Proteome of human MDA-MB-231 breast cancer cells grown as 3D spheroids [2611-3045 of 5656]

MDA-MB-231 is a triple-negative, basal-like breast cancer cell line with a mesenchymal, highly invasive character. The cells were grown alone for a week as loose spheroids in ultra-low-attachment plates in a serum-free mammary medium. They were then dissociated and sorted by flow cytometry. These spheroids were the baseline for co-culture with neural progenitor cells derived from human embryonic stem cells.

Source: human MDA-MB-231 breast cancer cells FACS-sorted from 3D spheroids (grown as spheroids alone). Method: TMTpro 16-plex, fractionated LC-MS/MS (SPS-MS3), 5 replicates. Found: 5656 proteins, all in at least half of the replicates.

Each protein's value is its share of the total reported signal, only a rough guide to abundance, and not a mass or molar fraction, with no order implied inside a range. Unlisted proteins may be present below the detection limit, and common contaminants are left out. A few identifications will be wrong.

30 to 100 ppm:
  ABI2 Abl interactor 2 [Q9NYB9]
  ABT1 Activator of basal transcription 1 [Q9ULW3]
  ACOT13 Acyl-coenzyme A thioesterase 13 [Q9NPJ3]
  ACSS3 Acyl-CoA synthetase short-chain family member 3, mitochondrial [Q9H6R3]
  ADAM10 Disintegrin and metalloproteinase domain-containing protein 10 [O14672]
  ADARB1 Double-stranded RNA-specific editase 1 [P78563]
  ADISSP Adipose-secreted signaling protein [Q9GZN8]
  ADO 2-aminoethanethiol dioxygenase [Q96SZ5]
  AFF4 AF4/FMR2 family member 4 [Q9UHB7]
  AHCTF1 Protein ELYS [Q8WYP5]
  AKAP12 A-kinase anchor protein 12 [Q02952]
  AKAP8 A-kinase anchor protein 8 [O43823]
  ALAD Delta-aminolevulinic acid dehydratase [P13716]
  ALKBH5 RNA demethylase ALKBH5 [Q6P6C2]
  ANAPC2 Anaphase-promoting complex subunit 2 [Q9UJX6]
  ANAPC4 Anaphase-promoting complex subunit 4 [Q9UJX5]
  ANAPC5 Anaphase-promoting complex subunit 5 [Q9UJX4]
  AP1S2 AP-1 complex subunit sigma-2 [P56377]
  AP4M1 AP-4 complex subunit mu-1 [O00189]
  AP4S1 AP-4 complex subunit sigma-1 [Q9Y587]
  APBB1IP Amyloid beta A4 precursor protein-binding family B member 1-interacting protein [Q7Z5R6]
  APIP Methylthioribulose-1-phosphate dehydratase [Q96GX9]
  APMAP Adipocyte plasma membrane-associated protein [Q9HDC9]
  ARF5 ADP-ribosylation factor 5 [P84085]
  ARFIP2 Arfaptin-2 [P53365]
  ARHGEF16 Rho guanine nucleotide exchange factor 16 [Q5VV41]
  ARL1 ADP-ribosylation factor-like protein 1 [P40616]
  ARL6IP4 ADP-ribosylation factor-like protein 6-interacting protein 4 [Q66PJ3]
  ARMC8 Armadillo repeat-containing protein 8 [Q8IUR7]
  ASCC1 Activating signal cointegrator 1 complex subunit 1 [Q8N9N2]
  ASCC2 Activating signal cointegrator 1 complex subunit 2 [Q9H1I8]
  ASMTL Probable bifunctional dTTP/UTP pyrophosphatase/methyltransferase protein [O95671]
  ASPSCR1 Tether containing UBX domain for GLUT4 [Q9BZE9]
  ATP6V1F V-type proton ATPase subunit F [Q16864]
  ATP6V1H V-type proton ATPase subunit H [Q9UI12]
  AURKA Aurora kinase A [O14965]
  AXL Tyrosine-protein kinase receptor UFO [P30530]
  BAG5 BAG family molecular chaperone regulator 5 [Q9UL15]
  BBX HMG box transcription factor BBX [Q8WY36]
  BCAP31 B-cell receptor-associated protein 31 [P51572]
  BCAR3 Breast cancer anti-estrogen resistance protein 3 [O75815]
  BCL7C B-cell CLL/lymphoma 7 protein family member C [Q8WUZ0]
  BCR Breakpoint cluster region protein [P11274]
  BOLA2 BolA-like protein 2 [Q9H3K6]
  BRAP BRCA1-associated protein [Q7Z569]
  C17orf75 Protein Njmu-R1 [Q9HAS0]
  C1orf198 Uncharacterized protein C1orf198 [Q9H425]
  CAMK2G Calcium/calmodulin-dependent protein kinase type II subunit gamma [Q13555]
  CASP6 Caspase-6 [P55212]
  CCDC25 Coiled-coil domain-containing protein 25 [Q86WR0]
  CCDC86 Coiled-coil domain-containing protein 86 [Q9H6F5]
  CCN1 CCN family member 1 [O00622]
  CDC27 Cell division cycle protein 27 homolog [P30260]
  CDH11 Cadherin-11 [P55287]
  CDK9 Cyclin-dependent kinase 9 [P50750]
  CDKN2AIP CDKN2A-interacting protein [Q9NXV6]
  CEP131 Centrosomal protein of 131 kDa [Q9UPN4]
  CEP170B Centrosomal protein of 170 kDa protein B [Q9Y4F5]
  CFAP298 Cilia- and flagella-associated protein 298 [P57076]
  CHAC2 Glutathione-specific gamma-glutamylcyclotransferase 2 [Q8WUX2]
  CHCHD3 MICOS complex subunit MIC19 [Q9NX63]
  CHID1 Chitinase domain-containing protein 1 [Q9BWS9]
  CHLSN Protein cholesin [Q9BRJ6]
  CHUK Inhibitor of nuclear factor kappa-B kinase subunit alpha [O15111]
  CIAO1 Probable cytosolic iron-sulfur protein assembly protein CIAO1 [O76071]
  CIAPIN1 Anamorsin [Q6FI81]
  CLASP2 CLIP-associating protein 2 [O75122]
  CLEC16A Protein CLEC16A [Q2KHT3]
  CLIC3 Chloride intracellular channel protein 3 [O95833]
  CLP1 Polyribonucleotide 5'-hydroxyl-kinase Clp1 [Q92989]
  CLSPN Claspin [Q9HAW4]
  CLTA Clathrin light chain A [P09496]
  CNOT2 CCR4-NOT transcription complex subunit 2 [Q9NZN8]
  CNOT9 CCR4-NOT transcription complex subunit 9 [Q92600]
  CNPY3 Protein canopy homolog 3 [Q9BT09]
  COBLL1 Cordon-bleu protein-like 1 [Q53SF7]
  COG3 Conserved oligomeric Golgi complex subunit 3 [Q96JB2]
  COG8 Conserved oligomeric Golgi complex subunit 8 [Q96MW5]
  COMMD3-BMI1 COMMD3-BMI1 readthrough [R4GMX3]
  COPS8 COP9 signalosome complex subunit 8 [Q99627]
  CROCC Rootletin [Q5TZA2]
  CSNK1D Casein kinase I isoform delta [P48730]
  CTSL Procathepsin L [P07711]
  CYFIP1 Cytoplasmic FMR1-interacting protein 1 [Q7L576]
  DCAF1 DDB1- and CUL4-associated factor 1 [Q9Y4B6]
  DCP1A mRNA-decapping enzyme 1A [Q9NPI6]
  DCTD Deoxycytidylate deaminase [P32321]
  DDI2 Protein DDI1 homolog 2 [Q5TDH0]
  DDX52 Probable ATP-dependent RNA helicase DDX52 [Q9Y2R4]
  DHPS Deoxyhypusine synthase [P49366]
  DICER1 Endoribonuclease Dicer [Q9UPY3]
  DIMT1 Dimethyladenosine transferase [Q9UNQ2]
  DLG3 Disks large homolog 3 [Q92796]
  DLG5 Disks large homolog 5 [Q8TDM6]
  DLGAP4 Disks large-associated protein 4 [Q9Y2H0]
  DNAAF10 Dynein axonemal assembly factor 10 [Q96MX6]
  DNASE2 Deoxyribonuclease-2-alpha [O00115]
  DNTTIP2 Deoxynucleotidyltransferase terminal-interacting protein 2 [Q5QJE6]
  DOP1B Protein DOP1B [Q9Y3R5]
  DPYSL5 Dihydropyrimidinase-related protein 5 [Q9BPU6]
  DSN1 Kinetochore-associated protein DSN1 homolog [Q9H410]
  DUS2 tRNA-dihydrouridine(20) synthase [NAD(P)+]-like [Q9NX74]
  DUSP23 Dual specificity protein phosphatase 23 [Q9BVJ7]
  DYNLL1 Dynein light chain 1, cytoplasmic [P63167]
  ECE1 Endothelin-converting enzyme 1 [P42892]
  ECT2 Protein ECT2 [Q9H8V3]
  EDC3 Enhancer of mRNA-decapping protein 3 [Q96F86]
  EHMT1 Histone-lysine N-methyltransferase EHMT1 [Q9H9B1]
  EIF2D Eukaryotic translation initiation factor 2D [P41214]
  ELAPOR1 Endosome/lysosome-associated apoptosis and autophagy regulator 1 [Q6UXG2]
  EP300 Histone acetyltransferase p300 [Q09472]
  EP400 E1A-binding protein p400 [Q96L91]
  EPB41 Protein 4.1 [P11171]
  EPDR1 Mammalian ependymin-related protein 1 [Q9UM22]
  EPN2 Epsin-2 [O95208]
  ERAL1 GTPase Era, mitochondrial [O75616]
  ERGIC2 Endoplasmic reticulum-Golgi intermediate compartment protein 2 [Q96RQ1]
  ERH Enhancer of rudimentary homolog [P84090]
  ESYT2 Extended synaptotagmin-2 [A0FGR8]
  EXOC3 Exocyst complex component 3 [O60645]
  EXOSC8 Exosome complex component RRP43 [Q96B26]
  FAIM Fas apoptotic inhibitory molecule 1 [Q9NVQ4]
  FAM114A2 Protein FAM114A2 [Q9NRY5]
  FAM3C Protein FAM3C [Q92520]
  FIS1 Mitochondrial fission 1 protein [Q9Y3D6]
  FKBP8 Peptidyl-prolyl cis-trans isomerase FKBP8 [Q14318]
  FN3K Fructosamine-3-kinase [Q9H479]
  FOXO3 Forkhead box protein O3 [O43524]
  GADD45GIP1 Large ribosomal subunit protein mL64 [Q8TAE8]
  GAMT Guanidinoacetate N-methyltransferase [Q14353]
  GCC1 GRIP and coiled-coil domain-containing protein 1 [Q96CN9]
  GGA2 ADP-ribosylation factor-binding protein GGA2 [Q9UJY4]
  GIT1 ARF GTPase-activating protein GIT1 [Q9Y2X7]
  GLA Alpha-galactosidase A [P06280]
  GMPPA Mannose-1-phosphate guanylyltransferase regulatory subunit alpha [Q96IJ6]
  GMPPB Mannose-1-phosphate guanylyltransferase catalytic subunit beta [Q9Y5P6]
  GMPR2 GMP reductase 2 [Q9P2T1]
  GNL1 Guanine nucleotide-binding protein-like 1 [P36915]
  GOLM1 Golgi membrane protein 1 [Q8NBJ4]
  GPHN Gephyrin [Q9NQX3]
  GPS1 COP9 signalosome complex subunit 1 [Q13098]
  GPX1 Glutathione peroxidase 1 [P07203]
  GPX4 Phospholipid hydroperoxide glutathione peroxidase GPX4 [P36969]
  GTF2B Transcription initiation factor IIB [Q00403]
  GTF3C3 General transcription factor 3C polypeptide 3 [Q9Y5Q9]
  GTPBP1 GTP-binding protein 1 [O00178]
  GXYLT1 Glucoside xylosyltransferase 1 [Q4G148]
  H1-10 Histone H1.10 [Q92522]
  HARS2 Histidine--tRNA ligase, mitochondrial [P49590]
  HAX1 HCLS1-associated protein X-1 [O00165]
  HDDC2 5'-deoxynucleotidase HDDC2 [Q7Z4H3]
  HEATR1 HEAT repeat-containing protein 1 [Q9H583]
  HECTD4 Probable E3 ubiquitin-protein ligase HECTD4 [Q9Y4D8]
  HELZ Probable helicase with zinc finger domain [P42694]
  HELZ2 3'-5' exoribonuclease HELZ2 [Q9BYK8]
  HINT2 Adenosine 5'-monophosphoramidase HINT2 [Q9BX68]
  HIRIP3 HIRA-interacting protein 3 [Q9BW71]
  HLA-B HLA class I histocompatibility antigen, B alpha chain [P01889]
  HLA-DPB1 HLA class II histocompatibility antigen, DP beta 1 chain [P04440]
  HMG20B SWI/SNF-related matrix-associated actin-dependent regulator of chromatin subfamily E member 1-related [Q9P0W2]
  HMGN1 Non-histone chromosomal protein HMG-14 [P05114]
  HNRNPLL Heterogeneous nuclear ribonucleoprotein L-like [Q8WVV9]
  HOOK2 Protein Hook homolog 2 [Q96ED9]
  HS2ST1 Heparan sulfate 2-O-sulfotransferase 1 [Q7LGA3]
  HSD17B11 Estradiol 17-beta-dehydrogenase 11 [Q8NBQ5]
  HSF1 Heat shock factor protein 1 [Q00613]
  HSPA13 Heat shock 70 kDa protein 13 [P48723]
  IBA57 Iron-sulfur cluster assembly factor IBA57, mitochondrial [Q5T440]
  ICAM1 Intercellular adhesion molecule 1 [P05362]
  IKBKG NF-kappa-B essential modulator [Q9Y6K9]
  IL6ST Interleukin-6 receptor subunit beta [P40189]
  IMMT MICOS complex subunit MIC60 [Q16891]
  IMP4 U3 small nucleolar ribonucleoprotein protein IMP4 [Q96G21]
  IMPA1 Inositol monophosphatase 1 [P29218]
  INTS10 Integrator complex subunit 10 [Q9NVR2]
  IPO8 Importin-8 [O15397]
  IRS1 Insulin receptor substrate 1 [P35568]
  ITPK1 Inositol-tetrakisphosphate 1-kinase [Q13572]
  JPT1 Jupiter microtubule associated homolog 1 [Q9UK76]
  KIF2A Kinesin-like protein KIF2A [O00139]
  KIN DNA/RNA-binding protein KIN17 [O60870]
  L1RE1 LINE-1 retrotransposable element ORF1 protein [Q9UN81]
  LAMB2 Laminin subunit beta-2 [P55268]
  LAMB3 Laminin subunit beta-3 [Q13751]
  LDLRAP1 Low density lipoprotein receptor adapter protein 1 [Q5SW96]
  LEO1 RNA polymerase-associated protein LEO1 [Q8WVC0]
  LMAN2 Vesicular integral-membrane protein VIP36 [Q12907]
  LPP Lipoma-preferred partner [Q93052]
  LRCH3 DISP complex protein LRCH3 [Q96II8]
  LSG1 Large subunit GTPase 1 homolog [Q9H089]
  LSM3 U6 snRNA-associated Sm-like protein LSm3 [P62310]
  LUC7L Putative RNA-binding protein Luc7-like 1 [Q9NQ29]
  LUC7L3 Luc7-like protein 3 [O95232]
  LZTFL1 Leucine zipper transcription factor-like protein 1 [Q9NQ48]
  MAN1B1 Endoplasmic reticulum mannosyl-oligosaccharide 1,2-alpha-mannosidase [Q9UKM7]
  MAN2B2 Epididymis-specific alpha-mannosidase [Q9Y2E5]
  MAP2K1 Dual specificity mitogen-activated protein kinase kinase 1 [Q02750]
  MAP4K4 Mitogen-activated protein kinase kinase kinase kinase 4 [O95819]
  MARCKS Myristoylated alanine-rich C-kinase substrate [P29966]
  MARK2 Serine/threonine-protein kinase MARK2 [Q7KZI7]
  MEAK7 MTOR-associated protein MEAK7 [Q6P9B6]
  MED12 Mediator of RNA polymerase II transcription subunit 12 [Q93074]
  MED17 Mediator of RNA polymerase II transcription subunit 17 [Q9NVC6]
  MED4 Mediator of RNA polymerase II transcription subunit 4 [Q9NPJ6]
  METTL3 N(6)-adenosine-methyltransferase catalytic subunit METTL3 [Q86U44]
  MICAL2 [F-actin]-monooxygenase MICAL2 [O94851]
  MICAL3 [F-actin]-monooxygenase MICAL3 [Q7RTP6]
  MICALL1 MICAL-like protein 1 [Q8N3F8]
  MICOS13 MICOS complex subunit MIC13 [Q5XKP0]
  MIER1 Mesoderm induction early response protein 1 [Q8N108]
  MINK1 Misshapen-like kinase 1 [Q8N4C8]
  MIOS GATOR2 complex protein MIOS [Q9NXC5]
  MLH1 DNA mismatch repair protein Mlh1 [P40692]
  MOCS2 Molybdopterin synthase catalytic subunit [O96007]
  MRPL17 Large ribosomal subunit protein bL17m [Q9NRX2]
  MRPL48 Large ribosomal subunit protein mL48 [Q96GC5]
  MRPL49 Large ribosomal subunit protein mL49 [Q13405]
  MRPS15 Small ribosomal subunit protein uS15m [P82914]
  MRPS18B Small ribosomal subunit protein mS40 [Q9Y676]
  MRPS26 Small ribosomal subunit protein mS26 [Q9BYN8]
  MTCL2 Microtubule cross-linking factor 2 [O94964]
  MTIF2 Translation initiation factor IF-2, mitochondrial [P46199]
  MTRR Methionine synthase reductase [Q9UBK8]
  MTX2 Metaxin-2 [O75431]
  NADSYN1 Glutamine-dependent NAD(+) synthetase [Q6IA69]
  NBAS NBAS subunit of NRZ tethering complex [A2RRP1]
  NCOA3 Nuclear receptor coactivator 3 [Q9Y6Q9]
  NDUFA12 NADH dehydrogenase [ubiquinone] 1 alpha subcomplex subunit 12 [Q9UI09]
  NDUFA2 NADH dehydrogenase [ubiquinone] 1 alpha subcomplex subunit 2 [O43678]
  NDUFA5 NADH dehydrogenase [ubiquinone] 1 alpha subcomplex subunit 5 [Q16718]
  NDUFA6 NADH dehydrogenase [ubiquinone] 1 alpha subcomplex subunit 6 [P56556]
  NFYC Nuclear transcription factor Y subunit gamma [Q13952]
  NME7 Nucleoside diphosphate kinase homolog 7 [Q9Y5B8]
  NMRAL1 NmrA-like family domain-containing protein 1 [Q9HBL8]
  NOC4L Nucleolar complex protein 4 homolog [Q9BVI4]
  NOTCH2 Neurogenic locus notch homolog protein 2 [Q04721]
  NRBP1 Nuclear receptor-binding protein [Q9UHY1]
  NSA2 Ribosome biogenesis protein NSA2 homolog [O95478]
  NSMCE3 Non-structural maintenance of chromosomes element 3 homolog [Q96MG7]
  NUDT4 Diphosphoinositol polyphosphate phosphohydrolase 2 [Q9NZJ9]
  NUP42 Nucleoporin NUP42 [O15504]
  NUP58 Nucleoporin p58/p45 [Q9BVL2]
  OSBPL10 Oxysterol-binding protein-related protein 10 [Q9BXB5]
  OSBPL2 Oxysterol-binding protein-related protein 2 [Q9H1P3]
  OSBPL8 Oxysterol-binding protein-related protein 8 [Q9BZF1]
  OSBPL9 Oxysterol-binding protein-related protein 9 [Q96SU4]
  OSTF1 Osteoclast-stimulating factor 1 [Q92882]
  P3H2 Prolyl 3-hydroxylase 2 [Q8IVL5]
  PAFAH1B3 Platelet-activating factor acetylhydrolase IB subunit alpha1 [Q15102]
  PAK1IP1 p21-activated protein kinase-interacting protein 1 [Q9NWT1]
  PARD6B Partitioning defective 6 homolog beta [Q9BYG5]
  PARP10 Protein mono-ADP-ribosyltransferase PARP10 [Q53GL7]
  PATJ InaD-like protein [Q8NI35]
  PBK Lymphokine-activated killer T-cell-originated protein kinase [Q96KB5]
  PCIF1 mRNA (2'-O-methyladenosine-N(6)-)-methyltransferase [Q9H4Z3]
  PCNP PEST proteolytic signal-containing nuclear protein [Q8WW12]
  PDCL Phosducin-like protein [Q13371]
  PDPK1 3-phosphoinositide-dependent protein kinase 1 [O15530]
  PDXK Pyridoxal kinase [O00764]
  PDZD11 PDZ domain-containing protein 11 [Q5EBL8]
  PEA15 Astrocytic phosphoprotein PEA-15 [Q15121]
  PEPD Xaa-Pro dipeptidase [P12955]
  PGM2L1 Glucose 1,6-bisphosphate synthase [Q6PCE3]
  PHACTR4 Phosphatase and actin regulator 4 [Q8IZ21]
  PHF14 PHD finger protein 14 [O94880]
  PHF2 Lysine-specific demethylase PHF2 [O75151]
  PHKB Phosphorylase b kinase regulatory subunit beta [Q93100]
  PHLDB1 Pleckstrin homology-like domain family B member 1 [Q86UU1]
  PIK3C2A Phosphatidylinositol 4-phosphate 3-kinase C2 domain-containing subunit alpha [O00443]
  PIK3C3 Phosphatidylinositol 3-kinase catalytic subunit type 3 [Q8NEB9]
  PIKFYVE 1-phosphatidylinositol 3-phosphate 5-kinase [Q9Y2I7]
  PIP5K1C Phosphatidylinositol 4-phosphate 5-kinase type-1 gamma [O60331]
  PIPSL Putative PIP5K1A and PSMD4-like protein [A2A3N6]
  PIR Pirin [O00625]
  PKP2 Plakophilin-2 [Q99959]
  PLIN2 Perilipin-2 [Q99541]
  PLXNA1 Plexin-A1 [Q9UIW2]
  PMM1 Phosphomannomutase 1 [Q92871]
  PNISR Arginine/serine-rich protein PNISR [Q8TF01]
  POLB DNA polymerase beta [P06746]
  POLDIP3 Polymerase delta-interacting protein 3 [Q9BY77]
  POLE3 DNA polymerase epsilon subunit 3 [Q9NRF9]
  POLG DNA polymerase subunit gamma-1 [P54098]
  PPIG Peptidyl-prolyl cis-trans isomerase G [Q13427]
  PPIP5K1 Inositol hexakisphosphate and diphosphoinositol-pentakisphosphate kinase 1 [Q6PFW1]
  PPP1R12C Protein phosphatase 1 regulatory subunit 12C [Q9BZL4]
  PPP1R13B Apoptosis-stimulating of p53 protein 1 [Q96KQ4]
  PPP1R9B Neurabin-2 [Q96SB3]
  PPP2R5C Serine/threonine-protein phosphatase 2A 56 kDa regulatory subunit gamma isoform [Q13362]
  PRPF39 Pre-mRNA-processing factor 39 [Q86UA1]
  PRPSAP2 Phosphoribosyl pyrophosphate synthase-associated protein 2 [O60256]
  PTPN14 Tyrosine-protein phosphatase non-receptor type 14 [Q15678]
  PTPN2 Tyrosine-protein phosphatase non-receptor type 2 [P17706]
  PTPRK Receptor-type tyrosine-protein phosphatase kappa [Q15262]
  PUDP Pseudouridine-5'-phosphatase [Q08623]
  PUS7L Pseudouridylate synthase PUS7L [Q9H0K6]
  PYCARD Apoptosis-associated speck-like protein containing a CARD [Q9ULZ3]
  PYM1 Partner of Y14 and mago [Q9BRP8]
  QSOX1 Sulfhydryl oxidase 1 [O00391]
  RAB21 Ras-related protein Rab-21 [Q9UL25]
  RAB3D Ras-related protein Rab-3D [O95716]
  RAB5B Ras-related protein Rab-5B [P61020]
  RABGEF1 Rab5 GDP/GTP exchange factor [Q9UJ41]
  RAD18 E3 ubiquitin-protein ligase RAD18 [Q9NS91]
  RALA Ras-related protein Ral-A [P11233]
  RB1CC1 RB1-inducible coiled-coil protein 1 [Q8TDY2]
  RBFOX2 RNA binding protein fox-1 homolog 2 [O43251]
  RBM33 RNA-binding protein 33 [Q96EV2]
  RFK Riboflavin kinase [Q969G6]
  RNASEH2C Ribonuclease H2 subunit C [Q8TDP1]
  RNF113A E3 ubiquitin-protein ligase RNF113A [O15541]
  RP2 Protein XRP2 [O75695]
  RPF1 Ribosome production factor 1 [Q9H9Y2]
  RPF2 Ribosome production factor 2 homolog [Q9H7B2]
  RPP38 Ribonuclease P protein subunit p38 [P78345]
  RPS23 Small ribosomal subunit protein uS12 [P62266]
  RPS27L Ribosomal protein eS27-like [Q71UM5]
  RPS6KB1 Ribosomal protein S6 kinase beta-1 [P23443]
  RRAGC Ras-related GTP-binding protein C [Q9HB90]
  RRAS Ras-related protein R-Ras [P10301]
  RRP1B Ribosomal RNA processing protein 1 homolog B [Q14684]
  RRP7A Ribosomal RNA-processing protein 7 homolog A [Q9Y3A4]
  RRS1 Ribosome biogenesis regulatory protein homolog [Q15050]
  RSBN1 Lysine-specific demethylase 9 [Q5VWQ0]
  RTN4IP1 NAD(P)H oxidoreductase RTN4IP1, mitochondrial [Q8WWV3]
  RWDD1 RWD domain-containing protein 1 [Q9H446]
  SAP130 Histone deacetylase complex subunit SAP130 [Q9H0E3]
  SAV1 Protein salvador homolog 1 [Q9H4B6]
  SCAF4 SR-related and CTD-associated factor 4 [O95104]
  SEC14L2 SEC14-like protein 2 [O76054]
  SEC22B Vesicle-trafficking protein SEC22b [O75396]
  SEH1L Nucleoporin SEH1 [Q96EE3]
  SERPINE1 Plasminogen activator inhibitor 1 [P05121]
  SETD2 Histone-lysine N-methyltransferase SETD2 [Q9BYW2]
  SFXN1 Sideroflexin-1 [Q9H9B4]
  SLC25A5 ADP/ATP translocase 2 [P05141]
  SMARCA2 SWI/SNF-related matrix-associated actin-dependent regulator of chromatin subfamily A member 2 [P51531]
  SMG7 Nonsense-mediated mRNA decay factor SMG7 [Q92540]
  SNX16 Sorting nexin-16 [P57768]
  SNX30 Sorting nexin-30 [Q5VWJ9]
  SORT1 Sortilin [Q99523]
  SPAG1 Sperm-associated antigen 1 [Q07617]
  STAM Signal transducing adapter molecule 1 [Q92783]
  STAT2 Signal transducer and activator of transcription 2 [P52630]
  STAT5A Signal transducer and activator of transcription 5A [P42229]
  STK4 Serine/threonine-protein kinase 4 [Q13043]
  STRIP1 Striatin-interacting protein 1 [Q5VSL9]
  STRN4 Striatin-4 [Q9NRL3]
  STX4 Syntaxin-4 [Q12846]
  STX6 Syntaxin-6 [O43752]
  SUMO1 Small ubiquitin-related modifier 1 [P63165]
  SUPV3L1 ATP-dependent RNA helicase SUPV3L1, mitochondrial [Q8IYB8]
  SURF2 Surfeit locus protein 2 [Q15527]
  SURF4 Surfeit locus protein 4 [O15260]
  SURF6 Surfeit locus protein 6 [O75683]
  TAF7 Transcription initiation factor TFIID subunit 7 [Q15545]
  TASOR Protein TASOR [Q9UK61]
  TAX1BP3 Tax1-binding protein 3 [O14907]
  TBC1D10B TBC1 domain family member 10B [Q4KMP7]
  TBC1D17 TBC1 domain family member 17 [Q9HA65]
  TBC1D23 TBC1 domain family member 23 [Q9NUY8]
  TBC1D2B TBC1 domain family member 2B [Q9UPU7]
  TBC1D9 TBC1 domain family member 9 [Q6ZT07]
  TGFB1I1 Transforming growth factor beta-1-induced transcript 1 protein [O43294]
  THOC3 THO complex subunit 3 [Q96J01]
  TIGAR Fructose-2,6-bisphosphatase TIGAR [Q9NQ88]
  TIMM13 Mitochondrial import inner membrane translocase subunit Tim13 [Q9Y5L4]
  TIMP2 Metalloproteinase inhibitor 2 [P16035]
  TIPRL TIP41-like protein [O75663]
  TK1 Thymidine kinase, cytosolic [P04183]
  TLE1 Transducin-like enhancer protein 1 [Q04724]
  TLE5 TLE family member 5 [Q08117]
  TMEM43 Transmembrane protein 43 [Q9BTV4]
  TNRC6B Trinucleotide repeat-containing gene 6B protein [Q9UPQ9]
  TOM1 Target of Myb1 membrane trafficking protein [O60784]
  TOM1L2 TOM1-like protein 2 [Q6ZVM7]
  TOR1AIP1 Torsin-1A-interacting protein 1 [Q5JTV8]
  TP53BP2 Apoptosis-stimulating of p53 protein 2 [Q13625]
  TP53RK EKC/KEOPS complex subunit TP53RK [Q96S44]
  TRAPPC6B Trafficking protein particle complex subunit 6B [Q86SZ2]
  TRIM32 E3 ubiquitin-protein ligase TRIM32 [Q13049]
  TRIM38 E3 ubiquitin-protein ligase TRIM38 [O00635]
  TRMT1L tRNA (guanine(27)-N(2))-dimethyltransferase [Q7Z2T5]
  TRMT5 tRNA (guanine(37)-N(1))-methyltransferase [Q32P41]
  TSC1 Hamartin [Q92574]
  TTC1 Tetratricopeptide repeat protein 1 [Q99614]
  TTC27 Tetratricopeptide repeat protein 27 [Q6P3X3]
  TUBGCP3 Gamma-tubulin complex component 3 [Q96CW5]
  TUT7 Terminal uridylyltransferase 7 [Q5VYS8]
  TXNIP Thioredoxin-interacting protein [Q9H3M7]
  UBAP2 Ubiquitin-associated protein 2 [Q5T6F2]
  UBE2E3 Ubiquitin-conjugating enzyme E2 E3 [Q969T4]
  UBE2G1 Ubiquitin-conjugating enzyme E2 G1 [P62253]
  UBE2R2 Ubiquitin-conjugating enzyme E2 R2 [Q712K3]
  UBQLN2 Ubiquilin-2 [Q9UHD9]
  UCKL1 Uridine-cytidine kinase-like 1 [Q9NWZ5]
  UEVLD Ubiquitin-conjugating enzyme E2 variant 3 [Q8IX04]
  UNC119B Protein unc-119 homolog B [A6NIH7]
  UPF3B Regulator of nonsense transcripts 3B [Q9BZI7]
  UQCRB Cytochrome b-c1 complex subunit 7 [P14927]
  USP32 Ubiquitin carboxyl-terminal hydrolase 32 [Q8NFA0]
  USP34 Ubiquitin carboxyl-terminal hydrolase 34 [Q70CQ2]
  USP36 Ubiquitin carboxyl-terminal hydrolase 36 [Q9P275]
  UTP4 U3 small nucleolar RNA-associated protein 4 homolog [Q969X6]
  UXS1 UDP-glucuronic acid decarboxylase 1 [Q8NBZ7]
  VARS2 Valine--tRNA ligase, mitochondrial [Q5ST30]
  VPS13D Intermembrane lipid transfer protein VPS13D [Q5THJ4]
  VPS51 Vacuolar protein sorting-associated protein 51 homolog [Q9UID3]
  VPS52 Vacuolar protein sorting-associated protein 52 homolog [Q8N1B4]
  WASF2 Actin-binding protein WASF2 [Q9Y6W5]
  WDFY3 WD repeat and FYVE domain-containing protein 3 [Q8IZQ1]
  WDR13 WD repeat-containing protein 13 [A0A087X091]
  WDR4 tRNA (guanine-N(7)-)-methyltransferase non-catalytic subunit WDR4 [P57081]
  WDR48 WD repeat-containing protein 48 [Q8TAF3]
  WDR70 WD repeat-containing protein 70 [Q9NW82]
  WDR82 WD repeat-containing protein 82 [Q6UXN9]
  WIPF2 WAS/WASL-interacting protein family member 2 [Q8TF74]
  WIPI2 WD repeat domain phosphoinositide-interacting protein 2 [Q9Y4P8]
  WWP2 NEDD4-like E3 ubiquitin-protein ligase WWP2 [O00308]
  XPO4 Exportin-4 [Q9C0E2]
  XRCC4 DNA repair protein XRCC4 [Q13426]
  XYLB Xylulose kinase [O75191]
  YES1 Tyrosine-protein kinase Yes [P07947]
  YKT6 Synaptobrevin homolog YKT6 [O15498]
  YME1L1 ATP-dependent zinc metalloprotease YME1L1 [Q96TA2]
  YRDC Threonylcarbamoyl-AMP synthase [Q86U90]
  YTHDC2 3'-5' RNA helicase YTHDC2 [Q9H6S0]
  YTHDF1 YTH domain-containing family protein 1 [Q9BYJ9]
  ZC3H11A Zinc finger CCCH domain-containing protein 11A [O75152]
  ZC3HAV1L Zinc finger CCCH-type antiviral protein 1-like [Q96H79]
  ZFYVE1 Zinc finger FYVE domain-containing protein 1 [Q9HBF4]
  ZFYVE16 Zinc finger FYVE domain-containing protein 16 [Q7Z3T8]
  ZNF217 Zinc finger protein 217 [O75362]
  ZNF830 Zinc finger protein 830 [Q96NB3]
  ZYX Zyxin [Q15942]